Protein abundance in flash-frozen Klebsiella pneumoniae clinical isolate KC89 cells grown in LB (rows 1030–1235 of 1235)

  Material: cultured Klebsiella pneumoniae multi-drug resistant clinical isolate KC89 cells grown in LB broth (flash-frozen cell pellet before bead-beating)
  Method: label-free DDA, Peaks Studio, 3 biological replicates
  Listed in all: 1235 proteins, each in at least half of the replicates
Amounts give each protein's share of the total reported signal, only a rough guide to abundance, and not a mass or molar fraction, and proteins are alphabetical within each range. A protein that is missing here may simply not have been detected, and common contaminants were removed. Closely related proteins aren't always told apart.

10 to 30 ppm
Symbol	Protein id	Protein
birA	A0A0H3GGM9	Bifunctional ligase/repressor BirA
coaBC	A0A0H3GUS9	Coenzyme A biosynthesis bifunctional protein CoaBC
corA	A0A0H3GLM1	Magnesium transport protein CorA
cysJ	A0A0H3GWU1	Sulfite reductase
diaA	A0A0H3GXZ7	DnaA initiator-associating protein DiaA
ftsL	A0A0H3GMK3	Cell division protein FtsL
ftsP	A0A0H3GTE1	Cell division protein FtsP
garR	A0A0H3GTL6	2-hydroxy-3-oxopropionate reductase
hisH	A0A0H3GSH1	Imidazole glycerol phosphate synthase subunit HisH
ibpA	A0A0H3GZ02	Small heat shock protein IbpA
iscR	A0A0H3GW44	HTH-type transcriptional regulator IscR
KPHS_02270	A0A0H3GGR8	Acyltransferase
KPHS_02790	A0A0H3GLY0	Class B acid phosphatase
KPHS_03520	A0A0H3GH34	Plasmid stable inheritance protein
KPHS_05010	A0A0H3GQU9	Magnesium-transporting ATPase, P-type 1
KPHS_11170	A0A0H3GJ40	4-methyl-5(Beta-hydroxyethyl)-thiazole monophosphate biosynthesis enzyme
KPHS_12190	A0A0H3GP68	Oxidoreductase, short chain dehydrogenase/reductase family
KPHS_13270	A0A0H3GJL2	Fructokinase
KPHS_13320	A0A0H3GJL6	ABC transporter
KPHS_15020	A0A0H3GJY1	UPF0250 protein KPHS_15020
KPHS_15280	A0A0H3GQ75	asparagine synthase (glutamine-hydrolyzing)
KPHS_15330	A0A0H3GQ78	N-acetyl glucosamine specific PTS system components IIABC
KPHS_17780	A0A0H3GQW1	Dehydrogenase, NAD(P)-binding protein
KPHS_17880	A0A0H3GQW9	OLD protein-like TOPRIM domain-containing protein
KPHS_18210	A0A0H3GV05	Lipid transporter ATP-binding/permease protein
KPHS_18290	A0A0H3GQP1	Condesin subunit F
KPHS_19020	A0A0H3GL73	Glucose-1-phosphatase/inositol phosphatase
KPHS_21690	A0A0H3GRN8	Corrinoid adenosyltransferase
KPHS_21720	A0A0H3GLY9	Peptidase S49 domain protein
KPHS_25010	A0A0H3GX41	GntR family transcriptional regulator
KPHS_25520	A0A0H3GN46	Oxidoreductase
KPHS_27890	A0A0H3GT83	Oxidoreductase alpha
KPHS_31390	A0A0H3GU56	Iron ABC transporter, periplasmic iron-binding protein
KPHS_31880	A0A0H3GUY7	Oligopeptide transporter ATP-binding component
KPHS_32300	A0A0H3GRH2	Transcriptional regulator
KPHS_33280	A0A0H3GVA6	Fumarylacetoacetase-like C-terminal domain-containing protein
KPHS_33860	A0A0H3H042	Phosphogluconate dehydratase
KPHS_35300	A0A0H3GSG0	Exodeoxyribonuclease I
KPHS_36510	A0A0H3H0T6	D-galactose/methyl-galactoside binding periplasmic protein MglB
KPHS_37000	A0A0H3GSX9	FAD:protein FMN transferase
KPHS_37200	A0A0H3GT01	CinA-like protein
KPHS_37450	A0A0H3GT27	NADH-quinone oxidoreductase subunit
KPHS_38900	A0A0H3GTI1	Arsenate reductase
KPHS_39690	A0A0H3GW95	Anti-sigma-E factor RseA
KPHS_41070	A0A0H3GS51	Lytic murein transglycosylase B
KPHS_41740	A0A0H3GWS8	Transcriptional regulator
KPHS_42420	A0A0H3GSG6	cysteine desulfurase
KPHS_42440	A0A0H3GWY0	tRNA threonylcarbamoyladenosine dehydratase
KPHS_43570	A0A0H3GST7	Periplasmic chaperone
KPHS_44600	A0A0H3GVE2	DUF2884 domain-containing protein
KPHS_44650	A0A0H3GVE5	peptidoglycan lytic exotransglycosylase
KPHS_45780	A0A0H3GYK1	Glutathione-like synthetase
KPHS_46290	A0A0H3GXV1	phosphoenolpyruvate--glycerone phosphotransferase
KPHS_46330	A0A0H3GYP6	Transcription regulator PadR N-terminal domain-containing protein
KPHS_47310	A0A0H3H3J2	D-alanyl-D-alanine carboxypeptidase/endopeptidase
KPHS_47440	A0A0H3GY27	Intermembrane phospholipid transport system ATP-binding protein MlaF
KPHS_47580	A0A0H3GZ10	Aerobic respiration control sensor protein
KPHS_48390	A0A0H3GYA0	Trk system potassium uptake protein TrkA
KPHS_49410	A0A0H3H440	DNA-binding transcriptional repressor GlpR
KPHS_49570	A0A0H3GUC6	Dehydrogenase
KPHS_49850	A0A0H3GWZ1	Ribosomal RNA small subunit methyltransferase D
KPHS_51300	A0A0H3GXC6	Deacetylase
KPHS_51680	A0A0H3H078	Flavodoxin/ferredoxin--NADP reductase
KPHS_52970	A0A0H3GVA8	Phosphate transporter subunit
moaC	A0A0H3GQ77	Cyclic pyranopterin monophosphate synthase
msrB	A0A0H3GVT9	Peptide methionine sulfoxide reductase MsrB
murQ	A0A0H3GV11	N-acetylmuramic acid 6-phosphate etherase
nfi	A0A0H3GGQ9	Endonuclease V
panZ	A0A0H3H464	PanD regulatory factor
pcnB	A0A0H3GJH7	Poly(A) polymerase I
poxB	A0A0H3GUU8	Pyruvate dehydrogenase [ubiquinone]
pqqC	A0A0H3GQ54	Pyrroloquinoline-quinone synthase
purN	A0A0H3GWL7	Phosphoribosylglycinamide formyltransferase
pyrI	A0A0H3GLQ7	Aspartate carbamoyltransferase regulatory chain
rbsK	A0A0H3GPH7	Ribokinase
rlmH	A0A0H3GJY6	Ribosomal RNA large subunit methyltransferase H
rsmF	A0A0H3GQ38	Ribosomal RNA small subunit methyltransferase F
solA	A0A0H3GRF7	N-methyl-L-tryptophan oxidase
syd	A0A0H3GXI3	Protein Syd
tatB	A0A0H3GKG8	Sec-independent protein translocase protein TatB
thiL	A0A0H3GP01	Thiamine-monophosphate kinase
trmH	A0A0H3GXF5	tRNA (guanosine(18)-2'-O)-methyltransferase
trmL	A0A0H3GXA6	tRNA (cytidine(34)-2'-O)-methyltransferase
ung	A0A0H3GTU7	Uracil-DNA glycosylase

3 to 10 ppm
Gene	Protein id	Protein name
arnD	A0A0H3GYK6	Probable 4-deoxy-4-formamido-L-arabinose-phosphoundecaprenol deformylase ArnD
aroD	A0A0H3GMI6	3-dehydroquinate dehydratase
coaE	A0A0H3GNA4	Dephospho-CoA kinase
cpdA	A0A0H3GYJ6	3',5'-cyclic adenosine monophosphate phosphodiesterase CpdA
cysI	A0A0H3GXH1	Sulfite reductase
dedD	A0A0H3GWD7	Cell division protein DedD
dnaQ	A0A0H3GIQ4	DNA polymerase III subunit epsilon
ftsI	A0A0H3GN85	Peptidoglycan D,D-transpeptidase FtsI
ftsQ	A0A0H3GN94	Cell division protein FtsQ
ghrA	A0A0H3GLA5	Glyoxylate/hydroxypyruvate reductase A
glsA	A0A0H3GXA9	Glutaminase
hda	A0A0H3GRK5	DnaA regulatory inactivator Hda
hflD	A0A0H3GLK8	High frequency lysogenization protein HflD homolog
hmp	A0A0H3GWU0	Flavohemoprotein
KPHS_00050	A0A0H3GGS5	Regulatory ATPase RavA
KPHS_00080	A0A0H3GK05	D-ribose transporter ATP binding protein
KPHS_00330	A0A0H3GK19	Probable acyltransferase FabY
KPHS_00810	A0A0H3GPP4	DNA-binding transcriptional dual regulator
KPHS_01540	A0A0H3GLL7	DUF484 domain-containing protein
KPHS_01620	A0A0H3GGK3	Phospholipase A1
KPHS_03070	A0A0H3GGZ1	LysR family transcriptional regulator
KPHS_05140	A0A0H3GMI7	Hydroxylase for synthesis of 2-methylthio-cis-ribozeatin in tRNA
KPHS_05200	A0A0H3GID5	Transmembrane protein, transport
KPHS_06650	A0A0H3GIR4	Replicative helicase loader DnaC
KPHS_07000	A0A0H3GIW3	peptidoglycan lytic exotransglycosylase
KPHS_09480	A0A0H3GN15	2,5-diketo-D-gluconic acid reductase B
KPHS_10680	A0A0H3GNC8	UPF0178 protein KPHS_10680
KPHS_11440	A0A0H3GP22	DNA-binding protein HU-beta
KPHS_11570	A0A0H3GJ69	Acyl-CoA thioesterase 2
KPHS_11910	A0A0H3GSW4	Potassium efflux protein KefA
KPHS_14130	A0A0H3GPF9	ABC transport system periplasmic dipeptide binding component
KPHS_14460	A0A0H3GTQ9	Isochorismate synthase EntC
KPHS_14480	A0A0H3GPR5	Enterobactin synthase component B
KPHS_14920	A0A0H3GJX4	Ribonuclease T2
KPHS_15420	A0A0H3GK08	Esterase YbfF
KPHS_16380	A0A0H3GQH9	Molybdenum cofactor biosynthesis protein B
KPHS_16670	A0A0H3GKD6	SAM-dependent methyltransferase
KPHS_16900	A0A0H3GLX2	Sugar-phosphatase
KPHS_17590	A0A0H3GQI4	Oxygen-insensitive NADPH nitroreductase
KPHS_18010	A0A0H3GUY9	DNA translocase FtsK
KPHS_19560	A0A0H3GVG6	Uncharacterized protein
KPHS_19640	A0A0H3GR61	7-methyl-GTP pyrophosphatase
KPHS_19800	A0A0H3GMU1	DUF1425 domain-containing protein
KPHS_20820	A0A0H3GLQ1	YeaC family protein
KPHS_21040	A0A0H3GRI3	Zinc-containing alcohol dehydrogenase superfamily protein
KPHS_21090	A0A0H3GRI8	Sulfurtransferase
KPHS_22100	A0A0H3GNG7	Phage shock protein B
KPHS_24860	A0A0H3GX28	Dethiobiotin synthase
KPHS_25030	A0A0H3GT32	Dipeptidyl carboxypeptidase
KPHS_26030	A0A0H3GTD0	Glycosyl hydrolase-like 10 domain-containing protein
KPHS_30610	A0A0H3GZ84	Gluconate dehydrogenase cytochrome c subunit, putative
KPHS_30620	A0A0H3GPC6	Gluconate 2-dehydrogenase, flavoprotein subunit
KPHS_31240	A0A0H3GU45	Cysteine desulfurase ATPase component
KPHS_31330	A0A0H3GUV4	L-lactate dehydrogenase
KPHS_33410	A0A0H3GZZ4	Aminodeoxychorismate synthase component 1
KPHS_33940	A0A0H3GUU3	High-affinity zinc transporter ATPase
KPHS_34080	A0A0H3GVH9	VOC family protein
KPHS_34360	A0A0H3H0B1	Amino-acid ABC transporter ATP-binding protein YecC
KPHS_34390	A0A0H3GV06	L-cystine-binding protein TcyJ
KPHS_34670	A0A0H3GQF9	High-molecular-weight nonribosomal peptide/polyketide synthetase 1 (HMWP1)
KPHS_35760	A0A0H3H0M4	Assembly protein
KPHS_37970	A0A0H3GRA6	Lipoprotein
KPHS_39800	A0A0H3GTV1	Phosphatidylserine synthase
KPHS_39930	A0A0H3GWX1	Phospho-2-dehydro-3-deoxyheptonate aldolase
KPHS_42580	A0A0H3GXL3	Tetrapyrrole methylase domain-containing protein
KPHS_42620	A0A0H3GSI6	Precorrin-8X methylmutase
KPHS_43070	A0A0H3GSN6	Protein tas
KPHS_43450	A0A0H3GUY3	Fimbrial usher protein
KPHS_43880	A0A0H3GY37	Single-stranded-DNA-specific exonuclease RecJ
KPHS_44070	A0A0H3GSY0	FAD-binding domain-containing protein
KPHS_44470	A0A0H3GT48	DNA-specific endonuclease I
KPHS_45610	A0A0H3H356	Radical SAM domain protein
KPHS_47080	A0A0H3GYW7	Lipoprotein NlpI
KPHS_47430	A0A0H3GYZ8	Intermembrane phospholipid transport system permease protein MlaE
KPHS_47870	A0A0H3GTW1	dTTP/UTP pyrophosphatase
KPHS_48010	A0A0H3H3Q9	tRNA-dihydrouridine synthase
KPHS_48920	A0A0H3GU50	Phosphoribulokinase
KPHS_49180	A0A0H3GZF1	Penicillin-binding protein 1A
KPHS_49550	A0A0H3GWX0	HTH-type transcriptional regulator GntR
KPHS_50050	A0A0H3GX07	Nickel ABC transporter periplasmic substrate-binding protein
KPHS_50320	A0A0H3GUG4	2-dehydro-3-deoxygluconokinase
KPHS_51250	A0A0H3GXC1	Glycosyltransferase
KPHS_51660	A0A0H3H4K6	ATP-dependent DNA helicase RecG
KPHS_52660	A0A0H3H4U5	DUF3748 domain-containing protein
ldh	A0A0H3GN55	L-lactate dehydrogenase
mgsA	A0A0H3GV61	Methylglyoxal synthase
nadK	A0A0H3GU51	NAD kinase
nagK	A0A0H3GMV9	N-acetyl-D-glucosamine kinase
nqrF	A0A0H3GJV5	Na(+)-translocating NADH-quinone reductase subunit F
nuoH	A0A0H3GVQ2	NADH-quinone oxidoreductase subunit H
pal	A0A0H3GQC1	Peptidoglycan-associated lipoprotein
pqqD	A0A0H3GY06	PqqA binding protein
purK	A0A0H3GT03	N5-carboxyaminoimidazole ribonucleotide synthase
rep	A0A0H3GKB6	ATP-dependent DNA helicase Rep
rimI	A0A0H3GHX5	[Ribosomal protein bS18]-alanine N-acetyltransferase
rlmD	A0A0H3GWU7	23S rRNA (uracil(1939)-C(5))-methyltransferase RlmD
rnfC	A0A0H3GTN0	Ion-translocating oxidoreductase complex subunit C
rplW	A0A0H3H3W7	Large ribosomal subunit protein uL23
rraB	A0A0H3GLR8	Regulator of ribonuclease activity B
selA	A0A0H3H014	L-seryl-tRNA(Sec) selenium transferase
sfsA	A0A0H3GMR4	Sugar fermentation stimulation protein homolog
uvrB	A0A0H3GKA2	UvrABC system protein B
wecF	A0A0H3GH41	TDP-N-acetylfucosamine:lipid II N-acetylfucosaminyltransferase

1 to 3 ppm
Gene	Accession	Description
iolE	A0A0H3GQY1	Inosose dehydratase
KPHS_01500	A0A0H3GH51	Adenylate cyclase
KPHS_07570	A0A0H3GI29	Dihydrofolate reductase
KPHS_09330	A0A0H3GMX3	lysine decarboxylase
KPHS_15300	A0A0H3GLF5	ROK family transcriptional regulator
KPHS_18050	A0A0H3GM96	Anaerobic dimethyl sulfoxide reductase subunit A
KPHS_19760	A0A0H3GVI6	DNA polymerase III subunit delta'
KPHS_19910	A0A0H3GVJ8	TetR/AcrR-family trancriptional regulatory protein
KPHS_34330	A0A0H3GVK7	Response regulator UvrY
KPHS_38050	A0A0H3GT90	Aminotransferase
KPHS_38160	A0A0H3H172	Nucleoside permease
KPHS_39770	A0A0H3GRV0	Thioredoxin
KPHS_39900	A0A0H3GTV9	Bifunctional chorismate mutase/prephenate dehydratase
KPHS_40730	A0A0H3GX35	DUF2002 family protein
KPHS_42880	A0A0H3GXU3	N-acetylmuramoyl-L-alanine amidase AmiC
mtnD	A0A0H3GTU3	Acireductone dioxygenase
ntrC	A0A0H3GGU1	DNA-binding transcriptional regulator NtrC
purT	A0A0H3GQ50	Formate-dependent phosphoribosylglycinamide formyltransferase
srkA	A0A0H3GK09	Stress response kinase A